Felis catus S100A1, Protein S100

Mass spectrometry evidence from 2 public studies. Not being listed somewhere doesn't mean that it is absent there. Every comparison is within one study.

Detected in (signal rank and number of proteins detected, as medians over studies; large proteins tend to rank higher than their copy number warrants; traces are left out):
• skeletal muscle — rank 290 of 2100 (1 study)
• brain — rank 290 of 1300 (1 study)
• adipose tissue — rank 200 of 350 (1 study)
• connective tissue — rank 1100 of 1800 (1 study)